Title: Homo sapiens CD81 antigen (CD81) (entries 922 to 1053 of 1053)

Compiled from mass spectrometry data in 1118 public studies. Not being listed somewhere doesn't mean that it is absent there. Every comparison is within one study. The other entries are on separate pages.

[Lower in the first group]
extracellular vesicles from human HEK-293T cells; TSPAN3 overexpression vs CD63 overexpression: 2.2-fold (n=3)
human HEK293T cells; DMAC1 knockout vs wild type: 1.6-fold (n=3)
human HEK293T cells; NDUFS6 knockout vs wild type: 1.6-fold (n=3)
human Hep3B hepatoma cells with endogenous PNPLA3 (HiBiT-tagged); PNPLA3-I148M vs wild-type PNPLA3: 1.3-fold (n=8)
human Hep3B hepatoma cells with endogenous PNPLA3 (HiBiT-tagged); PNPLA3-I148M vs wild-type PNPLA3, both treated with oleic acid for 16 h: 1.4-fold (n=8)
human induced pluripotent stem cells undergoing hepatogenic differentiation; day 20 of HC3X differentiation vs day 0 undifferentiated: 2.2-fold (n=4)
human HFF-1 foreskin fibroblasts; HCMV infection (48 h) vs mock, in ZAP knockout cells: 1.9-fold (n=4)
human HFF-1 foreskin fibroblasts; HCMV infection (72 h) vs mock, in ZAP knockout cells: 1.9-fold (n=4)
human HFF-1 foreskin fibroblast cells; monkeypox virus infection (24 h) vs mock infection (24 h): 2.4-fold (n=5)
human HFFF-TERT fibroblasts; vaccinia virus 8 h vs 18 h mock: 1.4-fold (n=3)
human HFFF-TERT fibroblasts; vaccinia virus 12 h vs 18 h mock: 1.6-fold (n=3)
human HFFF-TERT fibroblasts; vaccinia virus 18 h vs 18 h mock: 1.7-fold (n=3)
human HT-1080 fibrosarcoma cells; miR-940 overexpression vs control pre-miR transfection: 1.8-fold (n=4)
human Huh7.5 hepatoma cells transduced with lentivirus; Zika virus infection vs mock, in empty-vector control cells: 2.9-fold (n=4)
human Huh7.5 hepatoma cells transduced with lentivirus; dengue virus 2 infection vs mock, in empty-vector control cells: 3.6-fold (n=5)
human induced pluripotent stem cells 201B7 vs human dermal fibroblasts HDF1388 in culture; iPSC 201B7 vs parental dermal fibroblasts: 11-fold (n=3)
infrarenal abdominal aorta tissue from human adults; aneurysm tissue without thrombus vs control aorta: 1.9-fold (n=5)
laser-microdissected inner epidermis (excluding stratum corneum) of human skin biopsies; lesional psoriasis skin vs healthy control skin: 1.8-fold (n=8)
small extracellular vesicles from the supernatant of human iPSC-derived astrocytes; JC polyomavirus infection (day 21) vs mock infection: 1.8-fold (n=4)
small extracellular vesicles from the supernatant of human iPSC-derived astrocytes; JC polyomavirus infection (day 28) vs mock infection: 2-fold (n=4)
human jejunal enteroids derived from adult stem cells; apical-out suspension culture vs Matrigel culture, both in differentiation medium for 6 days: 3.7-fold (n=4)
human JMSU1 bladder cancer cells; erdafitinib-resistant vs parental: 2.1-fold (n=3)
human K029A melanoma cells; chronic BRAF-inhibitor resistant vs parental, both DMSO-treated: 3.5-fold (n=3)
human K562 cells; HSP90beta knockout vs empty vector: quantified only in Empty vector (n=5)
iPSC-derived kidney organoids at day 25 of differentiation; hypoxia (1% O2, 48 h) then 5-day normoxic recovery vs normoxia at day 25: 1.6-fold (n=4)
liver tissue from patients with hepatocellular carcinoma; hepatocellular carcinoma tumor vs adjacent non-tumor tissue: 2.7-fold (n=124)
liver tissue of hepatocellular carcinoma patients; hepatocellular carcinoma tumor vs matched adjacent non-tumor tissue: 2.7-fold (n=8)
immune cell-depleted cell pellets (tumor, hepatocyte and stromal cells) from liver tissue of patients with hepatocellular carcinoma; hepatocellular carcinoma tumor vs adjacent non-tumorous liver: 1.9-fold (n=29)
human LNCaP cells grown in charcoal-stripped serum medium; 10 nM R1881 vs ethanol vehicle: 1.7-fold (n=3)
lung tissue of non-small cell lung cancer patients; lung tumor vs normal tumor-adjacent tissue: 2.6-fold (n=25)
human MCF7 breast cancer cells; long-term estrogen-deprived (LTED) vs parental, both serum-starved and unstimulated: 1.8-fold (n=3)
human MCF7 breast cancer cells; tamoxifen-resistant (TAMR) vs parental, both serum-starved and unstimulated: 4.4-fold (n=3)
human MCF7 breast cancer cells; tamoxifen-resistant (TAMR) cells with 4-hydroxytamoxifen vs parental cells in normal medium: 2.5-fold (n=3)
human MCF7 breast cancer cells; long-term estrogen deprivation vs parental regular medium: 1.7-fold (n=3)
conditioned medium of human MIA PaCa-2 cells; MMP15 siRNA vs control siRNA: 1.6-fold (n=3)
human MOLM-14 acute myeloid leukemia cells; 100 nM crenolanib vs DMSO control: 1.4-fold (n=3)
extracellular vesicles secreted by human MOLM-14 acute myeloid leukemia cells; 100 nM crenolanib vs DMSO control: 2.5-fold (n=3)
extracellular vesicles secreted by human MOLM-14 acute myeloid leukemia cells; 10 nM crenolanib plus 50 nM HPI-1 vs DMSO control: 1.9-fold (n=3)
human MP41 uveal melanoma cells expressing Cas9 with a doxycycline-inducible CDS2 sgRNA; doxycycline-induced CDS2 knockout vs DMSO vehicle: 1.3-fold (n=3)
human MRC-5 lung fibroblast cells; baicalein vs control, both stimulated with TGF-β1: 1.8-fold (n=3)
primary human myotubes differentiated in culture from skeletal muscle myoblasts in serum-free medium; IGF1 supplementation vs none, day 8 of differentiation: 1.6-fold (n=4)
formalin-fixed paraffin-embedded pancreas tissue from people; pancreatoblastoma vs normal: 1.9-fold (n=9)
pancreatic cells differentiated in vitro from human embryonic stem cell line HUES8; day 59 duct-like organoids vs day 13 pancreatic progenitors: 4.1-fold (n=3)
conditioned medium of human pancreatic stellate cells; crenolanib vs PDGFB: 2-fold (n=3)
human RC-K8 lymphoma cell clones; ZNF217 knockout vs wild type: 1.4-fold (n=4)
human induced pluripotent stem cell-derived retinal pigment epithelium monolayers; 12 h after enzymatic dissociation vs undissociated monolayer: 1.6-fold (n=3)
human induced pluripotent stem cell-derived retinal pigment epithelium monolayers; 48 h after enzymatic dissociation vs undissociated monolayer: 1.3-fold (n=3)
human RPE1 cells arrested in G1 with palbociclib; palbociclib alone (enlarged) vs palbociclib plus Torin1 for 6 days: 1.6-fold (n=3)
in vitro differentiated human SGBS adipocytes; 10 µM TBBPS vs DMSO (4 days): 1.7-fold (n=4)
in vitro differentiated human SGBS adipocytes; 10 µM TCBPS vs DMSO (4 days): 1.8-fold (n=4)
in vitro differentiated human SGBS adipocytes; rosiglitazone vs DMSO (8 days): 1.7-fold (n=3)
in vitro differentiated human SGBS adipocytes; 10 µM TBBPS vs DMSO (8 days): 1.8-fold (n=4)
in vitro differentiated human SGBS adipocytes; 10 µM TCBPS vs DMSO (8 days): 2-fold (n=4)
full-thickness skin biopsies from leg wounds of healthy older adults; 7 days after wounding vs 1 day after wounding: 1.5-fold (n=14)
sonicate fluid from arthroplasty components removed at revision surgery from people; periprosthetic joint infection vs non-infectious arthroplasty failure: 1.6-fold (n=24)
human SW620 colorectal cancer cells; oxaliplatin vs untreated, both with scramble siRNA: 17-fold (n=3)
human SW620 colorectal cancer cells; oxaliplatin vs untreated, both with OGT knockdown: 7.2-fold (n=3)
human THP-1 cells; Semliki Forest virus infection vs mock: 1.6-fold (n=4)
human U251 glioblastoma cells under continuous temozolomide treatment; temozolomide for 6 days vs untreated: 1.9-fold (n=5)
human U251 glioblastoma cells under continuous temozolomide treatment; temozolomide for 10 days vs untreated: 2.7-fold (n=5)
human UM-Chor1 chordoma cells expressing Cas9; TBXT-inhibiting DARPin D4 vs control DARPin E3_5, both with non-targeting sgRNA: 1.7-fold (n=3)
urine of people in living kidney transplantation; recipients 4 weeks after transplantation vs donors before transplantation: 2.5-fold (n=23)
uterine fibroid tissue from women undergoing surgery vs uterine myometrium tissue from women undergoing surgery for uterine fibroids; fibroid vs myometrium: 1.4-fold (n=39)

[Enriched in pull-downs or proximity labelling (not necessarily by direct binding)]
streptavidin pull-downs of surface proximity-biotinylated proteins from human BLM melanoma cells; anti-PD-L1 proximity biotinylation pull-down vs IgG1 isotype control: 5.6-fold (n=3)
extracellular vesicles from primary human dermal fibroblasts cultured in serum-free medium vs conditioned medium of primary human dermal fibroblasts cultured in serum-free medium; extracellular vesicles vs conditioned medium: 30-fold (n=3)
streptavidin pull-downs of biotinylated proteins from human HEK293 cells; APEX2-CFTR WT pull-down vs non-transfected cells: quantified only in APEX2-CFTR WT (n=3)
NeutrAvidin pull-downs of clicked lipid-probe-labelled proteins from human HEK293T cells; YnPal probe vs palmitic acid control: 31-fold (n=2)
acyl-biotin exchange pull-downs from human HEK293T cells; with hydroxylamine vs without hydroxylamine: 6.1-fold (n=2)
click chemistry streptavidin pull-downs (hydroxylamine eluted) from human HEK293T cells; alk-16 labelling vs DMSO, both hydroxylamine eluted: quantified only in alk-16 (n=3)
streptavidin pull-downs of APEX2-labelled proteins from human HEK293T cells expressing APEX2 fusion constructs; wild-type ZFP36L1-APEX2 pull-down vs GFP-APEX2 control: 3.9-fold (n=3)
anti-galectin-9 immunoprecipitates from human monocyte-derived dendritic cells vs anti-IgG isotype control immunoprecipitates from human monocyte-derived dendritic cells; galectin-9 IP vs isotype IgG IP: quantified only in Gal9 IP (n=3)
surface-biotinylated proteins from human NCH82 glioblastoma cells; biotin-labelled surface pull-down vs no-biotin control: quantified only in NCH82 biotin (n=3)
streptavidin pull-downs from human cells with doxycycline-induced NRAS Q61R expression after 14 days of senescence induction; 673A-Ald probe pull-down vs DMSO no-probe control: quantified only in 673A-Ald probe (n=4)
streptavidin pull-downs from human cells with doxycycline-induced NRAS Q61R expression after 14 days of senescence induction; 673A-MA probe pull-down vs DMSO no-probe control: quantified only in 673A-MA probe (n=4)
probe-labelled, click-enriched proteins from human PANC-1 cells overexpressing ZDHHC15; ZDHHC15(Y184G) vs wild-type ZDHHC15, both labelled with 20-cPr probe: 4.3-fold (n=4)
streptavidin pull-downs from human RAMOS cells labelled in cells with an alkyne probe; probe 12 pull-down vs DMSO: quantified only in acrylamide probe 12 (n=3)
GFP-Trap pull-downs from transfected human RPE-1 cells; LAMTOR1-GFP pull-down vs GFP alone, in USP32 wild-type cells: 4.3-fold (n=3)
streptavidin-enriched proteins from human SJSA-1 cells photo-crosslinked with clickable probes; probe 1 vs Navtemadlin alone without probe: quantified only in Probe 1 (n=4)
streptavidin-enriched proteins from human SJSA-1 cells photo-crosslinked with clickable probes; probe 2 vs Navtemadlin alone without probe: quantified only in Probe 2 (n=4)
NeutrAvidin pull-downs from polarized human T84 cell monolayers on transwell inserts; basolateral biotinylated pull-down vs non-biotinylated background: 12-fold (n=4)
surface-biotinylated proteins from human U-87 MG glioblastoma cells; biotin-labelled surface pull-down vs no-biotin control: quantified only in U87 biotin (n=3)
streptavidin pull-downs of biotin-phenol-labeled proteins from human UW228 medulloblastoma cells expressing FRS2 fusions; FRS2-APEX2 pull-down vs FRS2-mNeonGreen no-APEX control, in serum-free medium: 4.2-fold (n=3)

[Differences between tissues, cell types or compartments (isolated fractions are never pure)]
Homo sapiens; embryonal carcinoma cells vs foreskin fibroblasts: 8.9-fold lower (n=3)
Homo sapiens; blood outgrowth endothelial cells vs umbilical vein endothelial cells, both untreated: 1.9-fold higher (n=3)
extracellular vesicles isolated by density gradient from postmortem brain tissue of individuals with Alzheimer's disease; density fraction 4 (endo-lysosomal-enriched EVs) vs fraction 1 (plasma membrane-enriched EVs): 1.9-fold higher (n=8)
Homo sapiens culture medium; CAF secretome vs colorectal cancer cell secretome: 1.9-fold higher (n=9)
Homo sapiens cardiac progenitor cells extracellular vesicles; P1 subpopulation vs unfractionated bulk sEVs: 1.5-fold higher (n=4)
Homo sapiens cardiac progenitor cells extracellular vesicles; P2 subpopulation vs unfractionated bulk sEVs: 4.1-fold higher (n=4)
small extracellular vesicles from human cardiac progenitor cell cultures, SEC-separated; P1 vs P2 subpopulation: 2.2-fold lower (n=4)
small extracellular vesicles from human cardiac progenitor cell cultures, SEC-separated; P3 vs P2 subpopulation: 3.9-fold lower (n=4)
Homo sapiens CD4+ T cells; membrane/organelle fraction vs cytosol, resting cells: 2.9-fold higher (n=3)
conditioned medium of human DiFi colorectal cancer cells; exomeres vs extracellular vesicle pellet, 2D culture: 6.3-fold lower (n=3)
conditioned medium of human DiFi colorectal cancer cells; supermeres vs extracellular vesicle pellet, 2D culture: quantified only in EV pellet 2D (n=3)
conditioned medium of human DiFi colorectal cancer cells; supermeres vs extracellular vesicle pellet, 3D culture: quantified only in EV pellet 3D (n=3)
conditioned medium of human DiFi colorectal cancer cells grown in a 3D hollow-fiber bioreactor; heavy EVs vs small EVs: 6.9-fold higher (n=4)
conditioned medium of human DiFi colorectal cancer cells grown in a 3D hollow-fiber bioreactor; non-vesicular fraction vs small EVs: 3.5-fold lower (n=4)
Homo sapiens; embryonic stem cells vs foreskin fibroblasts: 23-fold lower (n=3)
Homo sapiens; fibroblasts vs embryonic stem cells: 2.6-fold higher (n=3)
laser-capture microdissected formalin-fixed lung tissue from humans; fibroblastic foci vs IPF alveoli: 3-fold higher (n=12)
Homo sapiens; foreskin fibroblasts vs H9 embryonic stem cells: 2.2-fold higher (n=3)
Homo sapiens; foreskin fibroblasts vs HS980 embryonic stem cells: 1.7-fold higher (n=3)
Homo sapiens HBMEC/ciB cells; plasma membrane vs crude membrane in HBMEC/ciB cells: 1.8-fold higher (n=3)
Homo sapiens hCMEC/D3 cells; plasma membrane vs crude membrane in hCMEC/D3 cells: 1.9-fold higher (n=3)
Homo sapiens; immortalized HCMEC/D3 cells vs primary HBMVEC: 2.4-fold lower (n=3)
Homo sapiens HEK293F cells; nuclear fraction vs cytoplasmic fraction: 8.2-fold lower (n=4)
Homo sapiens; Huh-7 Lunet hepatoma cells vs HEK293 cells: quantified only in HEK293 (n=4)
Homo sapiens; HUVECs vs iPSCs: 4.3-fold higher (n=3)
Homo sapiens; KURAMOCHI vs NIHOVCAR3 cells: 3.9-fold higher (n=6)
Homo sapiens; KURAMOCHI vs CAOV3 cells: 2.5-fold higher (n=6)
Homo sapiens extracellular vesicles; MDA-MB-231 exosomes vs MCF7 exosomes: 3.5-fold lower (n=4)
extracellular vesicles from human MDA-MB-231 breast cancer cells; MoVes vs small EVs: 3.8-fold lower (n=3)
Homo sapiens extracellular vesicles; MDA-MB-453 exosomes vs MCF7 exosomes: 2.7-fold lower (n=4)
serum-free conditioned medium of human MRC5 lung fibroblasts; extracellular vesicle fraction vs soluble factor fraction: 33-fold higher (n=5)
human neural stem cells; nucleus vs whole cell input: 1.6-fold higher (n=4)
human neural stem cells; nucleus vs cytosol: 2.1-fold higher (n=4)
Homo sapiens; hSYN1::dTomato+ neurons vs SOX2::EGFP+ progenitors at day 40: 1.9-fold lower (n=3)
Homo sapiens; hSYN1::dTomato+ neurons vs SOX2::EGFP+ progenitors at day 60: 1.6-fold lower (n=3)
Homo sapiens; stroma vs tumor epithelium: 3.4-fold higher (n=15)
Homo sapiens prefrontal cortex; large EVs vs small EVs, both from non-demented controls: 3.9-fold lower (n=3, technical repeats)
Homo sapiens; SCC-25 cells vs HSC-6 cells: 2.1-fold higher (n=3)
Homo sapiens; skull vs pelvis: 1.6-fold higher (n=15)
human SW480 colorectal cancer cells; small extracellular vesicles vs cell lysate: 14-fold higher (n=3)
human SW480 colorectal cancer cells; large extracellular vesicles vs cell lysate: 7-fold higher (n=3)
human SW480 colorectal cancer cells; small membrane-bound remnants vs cell lysate: 3.3-fold higher (n=3)
human SW620 colorectal cancer cells; small extracellular vesicles vs cell lysate: 11-fold higher (n=3)
human SW620 colorectal cancer cells; large extracellular vesicles vs cell lysate: 5.2-fold higher (n=3)
human SW620 colorectal cancer cells; small membrane-bound remnants vs cell lysate: 2.2-fold higher (n=3)
Homo sapiens; fibroblast-like synoviocytes vs mesenchymal stromal cells: 3.3-fold higher (n=5)
Homo sapiens trophectoderm stem cells; extracellular vesicles vs whole cell lysate: 22-fold higher (n=6)
Homo sapiens white matter; purified myelin vs white matter homogenate: 1.6-fold higher (n=2)
laser-microdissected formalin-fixed post-mortem human brain tissue; white matter vs cortex in control brain: 4-fold higher (n=3)

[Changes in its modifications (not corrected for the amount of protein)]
K171 ubiquitination (GlyGly-Lys) (P60033): human A549-ACE2 cells; SARS-CoV-2 infection (24 h) vs mock: quantified only in SARS-CoV-2 24 h (n=4)